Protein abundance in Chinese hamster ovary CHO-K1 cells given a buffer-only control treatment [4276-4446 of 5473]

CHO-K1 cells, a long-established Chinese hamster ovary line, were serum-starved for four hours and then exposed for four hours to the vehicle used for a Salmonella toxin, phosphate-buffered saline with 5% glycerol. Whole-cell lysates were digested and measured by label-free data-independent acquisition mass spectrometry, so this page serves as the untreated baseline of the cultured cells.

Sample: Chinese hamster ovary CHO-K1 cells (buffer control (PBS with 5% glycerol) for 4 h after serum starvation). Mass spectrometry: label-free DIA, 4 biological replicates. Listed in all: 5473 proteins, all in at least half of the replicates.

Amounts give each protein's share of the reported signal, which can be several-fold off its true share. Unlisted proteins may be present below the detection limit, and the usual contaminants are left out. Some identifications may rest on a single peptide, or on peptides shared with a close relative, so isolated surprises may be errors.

gene name	protein	abundance (ppm)	detected in
I79_023283	Ras-related GTP-binding protein	13	4/4
Pcmtd2	Protein-L-isoaspartate (D-aspartate) O-methyltransferase domain containing 2	13	4/4
I79_020019	Uncharacterized protein C4orf14-like	13	4/4
I79_022261	Eukaryotic translation initiation factor 4E type 2	13	4/4
I79_025289	Solute carrier family 12 member 7	13	4/4
Vps50	Coiled-coil domain-containing protein 132	13	4/4
I79_004083	phosphatidylinositol-3,4-bisphosphate 4-phosphatase	13	4/4
I79_013213	Nuclease EXOG, mitochondrial	13	4/4
I79_008770	NADH dehydrogenase [ubiquinone] iron-sulfur protein 4, mitochondrial	13	4/4
I79_009637	dolichyl-phosphate beta-glucosyltransferase	13	4/4
I79_000706	CDKN2A-interacting protein	13	4/4
Pcif1	Phosphorylated CTD-interacting factor 1	13	4/4
Rtf2	Replication termination factor 2	13	4/4
I79_007087	Protein MON2-like	13	4/4
I79_005015	Pantothenate kinase 2, mitochondrial	13	4/4
I79_007028	Alpha-catulin	13	4/4
I79_014639	Uncharacterized protein KIAA0355	13	4/4
I79_021646	trans-L-3-hydroxyproline dehydratase	13	4/4
I79_009600	Myocyte-specific enhancer factor 2D	13	4/4
I79_001859	Ras and Rab interactor 2	13	4/4
I79_011784	Arf-GAP with SH3 domain, ANK repeat and PH domain-containing protein 2	13	4/4
I79_015951	N-acetylglucosamine-1-phosphodiester alpha-N-acetylglucosaminidase	13	4/4
I79_012171	Supervillin	13	4/4
H671_3g8581	Putative MLN64 domain like protein	13	4/4
Commd5	COMM domain-containing protein 5	13	4/4
I79_007377	Pre-mRNA-splicing factor CWC22 homolog	13	4/4
I79_009660	tRNA N(3)-cytidine methyltransferase	13	4/4
H671_4g11716	Putative RNA-binding protein 15B	13	4/4
I79_014056	Decaprenyl-diphosphate synthase subunit 1	13	4/4
I79_018443	60S ribosomal protein L7a	13	4/4
I79_013704	Sarcalumenin	13	4/4
Armt1	Sugar phosphate phosphatase	13	4/4
I79_006143	Inhibitor of Bruton tyrosine kinase	13	4/4
LOC100753541	Lys-63-specific deubiquitinase	13	4/4
H671_1g3844	1-acyl-sn-glycerol-3-phosphate acyltransferase	13	4/4
Trappc12	Tetratricopeptide repeat protein 15	13	4/4
Rnf26	RING finger protein 26	13	4/4
LOC100755794	Dynein light chain	13	4/4
I79_015070	Inhibitor of growth protein	13	4/4
I79_013757	DBIRD complex subunit ZNF326	13	4/4
Prpf18	Pre-mRNA-splicing factor 18	13	4/4
I79_020755	Pyruvate kinase	13	4/4
C3H5orf24	RIKEN cDNA B230219D22 gene	13	4/4
I79_000674	E3 ubiquitin-protein ligase	13	4/4
I79_012397	Uncharacterized protein C19orf47-like	13	4/4
I79_014417	protein-tyrosine-phosphatase	13	4/4
I79_015159	O-acyltransferase	13	4/4
I79_009586	Tyrosine-protein kinase receptor	13	4/4
I79_010003	Zinc finger MIZ domain-containing protein 1	13	4/4
Slc39a11	Zinc transporter ZIP11	13	4/4
I79_010924	Reticulon-4	13	4/4
I79_003078	phenylalanine--tRNA ligase	13	4/4
I79_012708	Protein SET	13	4/4
Lztfl1	Leucine zipper transcription factor-like protein 1	13	4/4
I79_020871	Protein ariadne-2-like	13	4/4
I79_025127	Protein prenyltransferase alpha subunit repeat-containing protein 1	13	4/4
I79_006527	Conserved oligomeric Golgi complex subunit 3	13	4/4
LOC100751184	Acyl-CoA desaturase	13	4/4
I79_004206	Protein FAM76A	13	4/4
I79_024956	Kelch domain-containing protein 2	13	4/4
Rhot2	Mitochondrial Rho GTPase	13	4/4
Eef2kmt	Eukaryotic elongation factor 2 lysine methyltransferase	12	4/4
I79_000713	UPF0636 protein C4orf41	12	4/4
I79_011199	non-specific serine/threonine protein kinase	12	4/4
I79_018537	SH3 domain-binding protein 1	12	4/4
Fosl2	Fos-like antigen 2	12	4/4
I79_007602	SLIT-ROBO Rho GTPase-activating protein 2	12	4/4
I79_002446	WD repeat domain phosphoinositide-interacting protein 3	12	4/4
I79_005663	Homeobox protein Hox-B7	12	4/4
Rab8b	RAB8B, member RAS oncogene family	12	4/4
I79_009088	Transmembrane protein 189	12	4/4
I79_005576	Meiotic nuclear division protein 1 homolog	12	4/4
I79_003879	Core histone macro-H2A.1	12	4/4
H671_1g3976	DET1- and DDB1-associated protein 1	12	4/4
I79_010384	Protein transport protein Sec61 subunit alpha isoform 1	12	4/4
I79_015809	3-hydroxy-3-methylglutaryl-coenzyme A reductase	12	4/4
I79_004005	Heparan-alpha-glucosaminide N-acetyltransferase	12	4/4
I79_017042	Zinc finger CCCH domain-containing protein 4	12	4/4
Cc2d1a	Coiled-coil and C2 domain containing 1A	12	4/4
I79_001388	Large ribosomal subunit protein mL51	12	4/4
Ttc21b	Tetratricopeptide repeat domain 21B	12	4/4
Kif3c	Kinesin-like protein	12	4/4
I79_021947	Transmembrane protein 132A	12	4/4
I79_021734	Uncharacterized protein C12orf35-like	12	4/4
Upb1	Beta-ureidopropionase	12	4/4
I79_011265	cAMP-dependent protein kinase type II-alpha regulatory subunit	12	4/4
I79_020455	Methyl-CpG-binding domain protein 2	12	4/4
Cenpo	Centromere protein O	12	4/4
Samd4a	Protein Smaug homolog 1	12	4/4
Timm10	Mitochondrial import inner membrane translocase subunit	12	4/4
I79_024017	Protein FAM111A	12	4/4
I79_016304	Multiple PDZ domain protein	12	4/4
I79_025107	Eukaryotic translation initiation factor 2 subunit 2	12	4/4
Mmachc	Cyanocobalamin reductase / alkylcobalamin dealkylase	12	4/4
Gpat4	Glycerol-3-phosphate acyltransferase 4	12	4/4
I79_013391	Abhydrolase domain-containing protein 4	12	4/4
I79_000969	Conserved oligomeric Golgi complex subunit 1	12	4/4
I79_019186	Splicing factor, arginine/serine-rich 9	12	4/4
Kbtbd2	Kelch repeat and BTB (POZ) domain containing 2	12	4/4
I79_014079	Uncharacterized protein C18orf8-like	12	4/4
C3H10orf88	ATPase PAAT isoform X2	12	4/4
I79_015180	Signal transducer and activator of transcription	12	4/4
I79_010293	Putative E3 ubiquitin-protein ligase MYCBP2	12	4/4
CXHXorf38	RIKEN cDNA 1810030O07 gene	12	4/4
Nsun6	NOL1/NOP2/Sun domain family member 6	12	4/4
Lgals3bp	Galectin-3-binding protein	12	4/4
I79_012096	Inositol monophosphatase 2	12	4/4
H671_4g11862	DNA mismatch repair protein Mlh1	12	4/4
I79_006939	Anoctamin	12	4/4
H671_3g9145	Ankyrin repeat domain-containing protein 1	12	4/4
Pinx1	PIN2/TERF1 interacting, telomerase inhibitor 1	12	4/4
I79_003621	TBC1 domain family member 7	12	4/4
I79_015886	Suppressor of fused-like	12	4/4
I79_010146	Myosin phosphatase Rho-interacting protein	12	4/4
I79_003658	Integrator complex subunit 9	12	4/4
I79_015326	Mitochondrial chaperone BCS1	12	4/4
I79_005003	Phosphatidate cytidylyltransferase	12	4/4
I79_016447	Heat shock 70 kDa protein 1A/1B	12	4/4
I79_002347	Fanconi anemia group D2 protein-like	12	4/4
I79_004754	Uncharacterized protein KIAA0528	12	4/4
Homer1	Homer protein homolog 1	12	4/4
Mri1	Methylthioribose-1-phosphate isomerase	12	4/4
Tecpr1	Tectonin beta-propeller repeat-containing protein 1	12	4/4
I79_018954	HEAT repeat-containing protein 6	12	4/4
Pisd	Phosphatidylserine decarboxylase proenzyme, mitochondrial	12	4/4
C1H6orf89	Bombesin receptor-activated protein C6orf89 homolog isoform X3	12	4/4
I79_021005	RNA helicase	12	4/4
I79_007370	Interferon-inducible double stranded RNA-dependent protein kinase activator A	12	4/4
I79_010131	Guanylate kinase	12	4/4
Taf6	Transcription initiation factor TFIID subunit 6	12	4/4
I79_008733	Succinate-semialdehyde dehydrogenase	12	4/4
Psmg4	Proteasome (prosome, macropain) assembly chaperone 4	12	4/4
I79_018757	YTH domain-containing family protein	12	4/4
Mtmr3	phosphatidylinositol-3,5-bisphosphate 3-phosphatase	12	4/4
I79_008847	POU domain protein	12	4/4
Tcf12	Transcription factor 12	12	4/4
I79_009083	RING-type E3 ubiquitin transferase	12	4/4
I79_017178	Phosphatidylinositol-4,5-bisphosphate 3-kinase catalytic subunit alpha isoform	12	3/4
Elmod2	ELMO domain-containing protein 2	12	4/4
I79_005792	Protein TMED8	12	4/4
I79_002812	RNA helicase	12	4/4
Add2	Adducin 2	12	4/4
I79_005392	Putative E3 ubiquitin-protein ligase HERC1	12	4/4
I79_013580	General transcription factor IIH subunit	12	4/4
Gnptg	N-acetylglucosamine-1-phosphotransferase subunit gamma	12	4/4
I79_020697	Glycerol-3-phosphate acyltransferase 1, mitochondrial	12	4/4
Orc5	Origin recognition complex subunit 5	12	4/4
Fkbp14	peptidylprolyl isomerase	12	4/4
I79_002792	Proteasome subunit beta type-6	12	4/4
I79_011924	Phosphatidylinositol-4-phosphate 3-kinase C2 domain-containing alpha polypeptide	12	4/4
Gatb	Glutamyl-tRNA(Gln) amidotransferase subunit B, mitochondrial	12	4/4
Tmem106b	Transmembrane protein 106B	12	4/4
I79_008513	M-phase phosphoprotein 8	12	4/4
I79_002323	Copine-9	12	4/4
I79_014418	Cyclic AMP-dependent transcription factor ATF-6 alpha	12	4/4
I79_006757	E3 SUMO-protein ligase PIAS1	12	4/4
I79_020647	Protein FAM48A	12	4/4
I79_004052	Enhancer of rudimentary homolog	12	4/4
Mindy3	Ubiquitin carboxyl-terminal hydrolase MINDY	12	4/4
I79_025400	Anoctamin	12	4/4
Nfatc3	Nuclear factor of activated T-cells, cytoplasmic 3	12	4/4
I79_000929	ADP-ribosylation factor-binding protein GGA3	12	4/4
I79_011334	Protein arginine N-methyltransferase 7	12	4/4
Dhrs1	Dehydrogenase/reductase 1	12	4/4
I79_017620	Mitogen-activated protein kinase kinase kinase 7-interacting protein 1	12	4/4
I79_007666	Phospholipid-transporting ATPase	12	4/4
LOC100763784	Small ribosomal subunit protein uS19	12	4/4
I79_026058	Selenocysteine lyase	12	4/4
Tmem175	Endosomal/lysosomal proton channel TMEM175	12	4/4
I79_010929	PrdX deacylase domain-containing protein 1	12	4/4
Cdk5rap1	CDK5 regulatory subunit-associated protein 1	12	4/4